Kdm5b knockout versus wild-type mouse IMG microglial cells stimulated with LPS

Mouse adult-derived microglial cells with a pooled CRISPR knockout of Kdm5b were compared with parental cells after both received 10 ng/mL lipopolysaccharide for 24 hours. Lipopolysaccharide, a component of the bacterial outer membrane, activates Toll-like receptor 4 and triggers an inflammatory program that includes type I interferon signalling. KDM5B removes methyl groups from histone H3 lysine 4 and can shape how strongly such programs are switched on.

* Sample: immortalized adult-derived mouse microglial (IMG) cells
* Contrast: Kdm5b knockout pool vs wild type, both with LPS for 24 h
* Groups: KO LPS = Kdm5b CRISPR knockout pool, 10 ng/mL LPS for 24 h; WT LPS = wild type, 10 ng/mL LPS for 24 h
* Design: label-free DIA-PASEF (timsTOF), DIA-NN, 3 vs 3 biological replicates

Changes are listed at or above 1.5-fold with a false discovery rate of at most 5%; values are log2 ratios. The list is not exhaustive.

Of 8065 proteins compared, 12 were higher and 139 lower in “KO LPS” than in “WT LPS”.

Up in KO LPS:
Gene	Name	Log2 ratio	q
Card11	Caspase recruitment domain-containing protein 11	+2.7	0.0003
Pir	Pirin	+1.2	0.003
Hvcn1	Voltage-gated hydrogen channel 1	+1.0	0.02
Tmem109	Voltage-gated monoatomic cation channel TMEM109	+0.9	0.02
Arsg	Arylsulfatase G	+0.9	0.04
Mybl2	Myb-related protein B	+0.8	0.02
Rrp15	RRP15-like protein	+0.7	0.04
Myo1d	Unconventional myosin-Id	+0.7	0.005
Glcci1	Glucocorticoid-induced transcript 1 protein	+0.7	0.04
Il16	Pro-interleukin-16	+0.7	0.02
Srebf1	Sterol regulatory element-binding protein 1	+0.7	0.03
Retsat	All-trans-retinol 13,14-reductase	+0.6	0.02

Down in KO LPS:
Gene	Description	Log2 ratio	q
Marco	Macrophage receptor MARCO	-2.5	0.0003
Lgals3bp	Galectin-3-binding protein	-2.3	0.0006
Cmpk2	UMP-CMP kinase 2, mitochondrial	-1.9	0.0003
Tgtp2/Tgtp1	T-cell-specific guanine nucleotide triphosphate-binding protein 2	-1.8	0.005
Enpp4	Bis(5'-adenosyl)-triphosphatase enpp4	-1.8	0.003
Gbp4	Guanylate-binding protein 4	-1.8	0.0008
Ifi44	Interferon-induced protein 44	-1.7	0.008
Isg20	Interferon-stimulated gene 20 kDa protein	-1.7	0.002
Phf11b	PHD finger protein 11B	-1.7	0.006
Ifit1	Antiviral innate immune response effector IFIT1	-1.6	0.0003
Gbp5	Guanylate-binding protein 5	-1.6	0.005
Ifit3	Interferon-induced protein with tetratricopeptide repeats 3	-1.6	0.002
Ifit2	Interferon-induced protein with tetratricopeptide repeats 2	-1.6	0.005
Src	Proto-oncogene tyrosine-protein kinase Src	-1.5	0.002
Pyhin1	Pyrin and HIN domain-containing protein 1	-1.5	0.0006
Ifi205a	Interferon-activable protein 205-A	-1.5	0.005
Oasl2	2'-5'-oligoadenylate synthase-like protein 2	-1.5	0.002
Lgals9	Galectin-9	-1.5	0.003
Pirb	Paired immunoglobulin-like receptor B	-1.4	0.003
Capn2	Calpain-2 catalytic subunit	-1.4	0.001
Gbp6	Guanylate-binding protein 6	-1.3	0.003
Tap2	Antigen peptide transporter 2	-1.3	0.0004
Ifi204	Interferon-activable protein 204	-1.3	0.0006
Gbp1	Guanylate-binding protein 1	-1.2	0.007
Slfn5	Schlafen family member 5	-1.2	0.004
S100a10	Protein S100-A10	-1.2	0.02
Gbp2	Guanylate-binding protein 2	-1.2	0.009
Tspan7	Tetraspanin-7	-1.2	0.03
Ahnak	AHNAK nucleoprotein (desmoyokin)	-1.2	0.002
Igtp	Immunity-related GTPase family M protein 3	-1.2	0.002
Tap1	Antigen peptide transporter 1	-1.1	0.001
Ecm1	Extracellular matrix protein 1	-1.1	0.006
Ahnak2	AHNAK nucleoprotein 2	-1.1	0.0006
Marcks	Myristoylated alanine-rich C-kinase substrate	-1.1	0.02
Ddt	D-dopachrome decarboxylase	-1.1	0.04
Siglec1	Sialoadhesin	-1.1	0.002
H2-D1	H-2 class I histocompatibility antigen, D-B alpha chain	-1.1	0.003
Rsad2	S-adenosylmethionine-dependent nucleotide dehydratase RSAD2	-1.1	0.04
Mfge8	Lactadherin	-1.1	0.002
Gbp3	Guanylate-binding protein 3	-1.1	0.005
Phf11	PHD finger protein 11	-1.1	0.003
Tubb2a	Tubulin beta-2A chain	-1.1	0.002
Napsa	Napsin-A	-1.1	0.008
Casp7	Caspase-7	-1.0	0.003
Isg15	Ubiquitin-like protein ISG15	-1.0	0.04
Cd40	Tumor necrosis factor receptor superfamily member 5	-1.0	0.01
Marcksl1	MARCKS-related protein	-1.0	0.03
Hgsnat	Heparan-alpha-glucosaminide N-acetyltransferase	-1.0	0.03
Cbr1	Carbonyl reductase [NADPH] 1	-1.0	0.003
Stat2	Signal transducer and activator of transcription 2	-1.0	0.005
Oas3	2'-5'-oligoadenylate synthase 3	-1.0	0.004
Ckb	Creatine kinase B-type	-1.0	0.03
Ttc39b	Tetratricopeptide repeat protein 39B	-1.0	0.03
Nos2	Nitric oxide synthase, inducible	-1.0	0.01
Gbp7	Guanylate-binding protein 7	-1.0	0.005
Uba7	Ubiquitin-like modifier-activating enzyme 7	-1.0	0.003
Sp100	Nuclear autoantigen Sp-100	-1.0	0.03
Itgal	Integrin alpha-L	-1.0	0.005
Plekhg3	Pleckstrin homology domain-containing family G member 3	-1.0	0.05
Apobr	Apolipoprotein B receptor	-0.9	0.05
Dhx58	ATP-dependent RNA helicase DHX58	-0.9	0.009
Cd47	Leukocyte surface antigen CD47	-0.9	0.03
Lrp1	Prolow-density lipoprotein receptor-related protein 1	-0.9	0.001
Evl	Ena/VASP-like protein	-0.9	0.04
Slc7a2	Cationic amino acid transporter 2	-0.9	0.02
Uchl1	Ubiquitin carboxyl-terminal hydrolase isozyme L1	-0.9	0.003
Trim21	E3 ubiquitin-protein ligase TRIM21	-0.9	0.005
Cxcl10	C-X-C motif chemokine 10	-0.9	0.02
Itgb7	Integrin beta-7	-0.9	0.006
Psmb8	Proteasome subunit beta type-8	-0.9	0.002
Trex1	Three-prime repair exonuclease 1	-0.9	0.009
Ctsk	Cathepsin K	-0.9	0.007
Slc35f6	Solute carrier family 35 member F6	-0.8	0.05
Igf2bp3	Insulin-like growth factor 2 mRNA-binding protein 3	-0.8	0.004
Pml	Protein PML	-0.8	0.005
Pde2a	cGMP-dependent 3',5'-cyclic phosphodiesterase	-0.8	0.007
Oasl1	2'-5'-oligoadenylate synthase-like protein 1	-0.8	0.006
Trim14	Tripartite motif-containing protein 14	-0.8	0.005
Oas2	2'-5'-oligoadenylate synthase 2	-0.8	0.01
Xaf1	XIAP-associated factor 1	-0.8	0.01
Traf1	TNF receptor-associated factor 1	-0.8	0.01
Irgm1	Immunity-related GTPase family M protein 1	-0.8	0.005
Ifih1	Interferon-induced helicase C domain-containing protein 1	-0.8	0.02
Mpeg1	Macrophage-expressed gene 1 protein	-0.8	0.009
Trafd1	TRAF-type zinc finger domain-containing protein 1	-0.8	0.03
Gsn	Gelsolin	-0.8	0.006
Ifitm3	Interferon-induced transmembrane protein 3	-0.8	0.01
Pla2g15	Lysosomal phospholipase A and acyltransferase	-0.8	0.02
Trim47	E3 ubiquitin-protein ligase TRIM47	-0.8	0.03
Cd63	CD63 antigen	-0.8	0.03
Acsl1	Long-chain-fatty-acid--CoA ligase 1	-0.8	0.01
Igf2bp2	Insulin-like growth factor 2 mRNA-binding protein 2	-0.8	0.02
Tex264	Testis-expressed protein 264 homolog	-0.8	0.04
Cd44	CD44 antigen	-0.8	0.03
Plpp3	Phospholipid phosphatase 3	-0.8	0.01
Anxa2	Annexin A2	-0.8	0.005
Plekho2	Pleckstrin homology domain-containing family O member 2	-0.8	0.03
Myadm	Myeloid-associated differentiation marker	-0.7	0.006
Ap3m2	AP-3 complex subunit mu-2	-0.7	0.01
Actn1	Alpha-actinin-1	-0.7	0.005
Ifi47	GTP-binding protein	-0.7	0.01
Il1a	Interleukin-1 alpha	-0.7	0.04
Mlkl	Mixed lineage kinase domain-like protein	-0.7	0.009
Triobp	TRIO and F-actin-binding protein	-0.7	0.03
Xylt2	Xylosyltransferase 2	-0.7	0.03
Parp10	Protein mono-ADP-ribosyltransferase PARP10	-0.7	0.01
Bdh1	D-beta-hydroxybutyrate dehydrogenase, mitochondrial	-0.7	0.03
Esyt1	Extended synaptotagmin-1	-0.7	0.003
Flrt2	Leucine-rich repeat transmembrane protein FLRT2	-0.7	0.02
Oas1a	2'-5'-oligoadenylate synthase 1A	-0.7	0.02
Tapbp	Tapasin	-0.7	0.02
H2-K1	H-2 class I histocompatibility antigen, K-B alpha chain	-0.7	0.03
Capns1	Calpain small subunit 1	-0.7	0.01
Lpp	Lipoma-preferred partner homolog	-0.7	0.03
Anxa1	Annexin A1	-0.7	0.02
Adgre5	Adhesion G protein-coupled receptor E5	-0.7	0.03
Jak2	Tyrosine-protein kinase JAK2	-0.7	0.03
Igf2r	Cation-independent mannose-6-phosphate receptor	-0.7	0.02
Ppic	Peptidyl-prolyl cis-trans isomerase C	-0.7	0.01
Ripk3	Receptor-interacting serine/threonine-protein kinase 3	-0.7	0.02
Anxa4	Annexin A4	-0.7	0.007
Irf5	Interferon regulatory factor 5	-0.7	0.01
Rigi	Antiviral innate immune response receptor RIG-I	-0.7	0.02
Ass1	Argininosuccinate synthase	-0.6	0.04
Rasa4	Ras GTPase-activating protein 4	-0.6	0.01
Slfn9	Schlafen family member 9	-0.6	0.02
Baiap2	BAR/IMD domain-containing adapter protein 2	-0.6	0.01
Ampd3	AMP deaminase 3	-0.6	0.02
Cpt1a	Carnitine O-palmitoyltransferase 1, liver isoform	-0.6	0.02
Niban2	Protein Niban 2	-0.6	0.02
Slc37a2	Glucose-6-phosphate exchanger SLC37A2	-0.6	0.02
Itga5	Integrin alpha-5	-0.6	0.007
Vwa5a	von Willebrand factor A domain-containing protein 5A	-0.6	0.008
Tmem106a	Transmembrane protein 106A	-0.6	0.03
Nherf1	Na(+)/H(+) exchange regulatory cofactor NHE-RF1	-0.6	0.02
Kctd9	BTB/POZ domain-containing protein KCTD9	-0.6	0.05
Gch1	GTP cyclohydrolase 1	-0.6	0.05
Abcd1	ATP-binding cassette sub-family D member 1	-0.6	0.01
Slc7a8	Large neutral amino acids transporter small subunit 2	-0.6	0.01

The proteins that are lower in the knockout are dominated by interferon-stimulated ones: guanylate-binding proteins (Gbp1, Gbp2, Gbp4, Gbp5, Gbp6), Ifit1, Ifit2, Ifit3, Ifi44, Isg20, Oasl2 and the antigen transporter Tap2, together with the scavenger receptor Marco. This pattern indicates a weaker LPS-induced interferon response in the knockout, on top of the smaller differences that are present without stimulation.